# Proteins co-purifying with Strep-tagged wild-type TDP-43 from TDP-43 knockout human HEK293 cells

TDP-43, encoded by TARDBP, is an RNA-binding protein that shuttles between nucleus and cytoplasm and regulates splicing, mRNA transport and translation. Cytoplasmic TDP-43 aggregates are a hallmark of ALS and frontotemporal dementia. In this experiment Strep-tagged wild-type TDP-43 was expressed in HEK293 cells lacking endogenous TDP-43 and isolated on Strep-Tactin beads. The comparison is against cells expressing untagged TDP-43 processed the same way, which marks proteins binding the beads nonspecifically.

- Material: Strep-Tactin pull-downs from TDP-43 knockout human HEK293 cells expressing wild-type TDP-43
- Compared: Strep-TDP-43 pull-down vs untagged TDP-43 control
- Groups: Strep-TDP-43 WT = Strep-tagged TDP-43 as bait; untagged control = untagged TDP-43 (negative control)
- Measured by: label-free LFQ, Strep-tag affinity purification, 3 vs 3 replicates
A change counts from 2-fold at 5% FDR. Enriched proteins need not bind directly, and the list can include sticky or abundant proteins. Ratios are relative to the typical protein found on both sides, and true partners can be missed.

Of 106 proteins tested, 16 were enriched.

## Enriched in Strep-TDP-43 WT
- Lupus La protein (SSB): 650-fold, 3/3 agree
- TAR DNA-binding protein 43 (TARDBP): 260-fold, 3/3 agree
- Heterogeneous nuclear ribonucleoprotein F (HNRNPF): 130-fold, 3/3 agree
- Complement component 1 Q subcomponent-binding protein, mitochondrial (C1QBP): 110-fold, 3/3 agree
- Heterogeneous nuclear ribonucleoprotein U-like protein 1 (HNRNPUL1): 53-fold, 3/3 agree
- Protein SET (SET): 21-fold, 2/2 agree
- Polyadenylate-binding protein 1 (PABPC1): 18-fold, 3/3 agree
- Insulin-like growth factor 2 mRNA-binding protein 1 (IGF2BP1): 16-fold, 3/3 agree
- RNA-binding protein Musashi homolog 2 (MSI2): 8.3-fold, 3/3 agree
- Probable ATP-dependent RNA helicase DDX17 (DDX17): 7.2-fold, 3/3 agree
- Protein Mis18-beta (OIP5): 3-fold, 2/2 agree

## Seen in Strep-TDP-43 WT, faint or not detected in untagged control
- Poly(rC)-binding protein 1 (PCBP1): 3/3 replicates
- Nucleosome assembly protein 1-like 4 (NAP1L4): 3/3 replicates
- RNA-binding protein RO60 (RO60): 3/3 replicates
- Polyadenylate-binding protein 4 (PABPC4): 3/3 replicates
- Heterogeneous nuclear ribonucleoprotein K (HNRNPK): 3/3 replicates

The co-purifying proteins are largely RNA-binding: heterogeneous nuclear ribonucleoproteins F, K and UL1, PCBP1, poly(A)-binding proteins PABPC1 and PABPC4, the La protein SSB, RO60, IGF2BP1, MSI2 and the helicase DDX17. The histone chaperones SET and NAP1L4 also appear. C1QBP is a frequent nonspecific binder in affinity purifications, and partners linked through shared RNA cannot be told apart from direct ones here.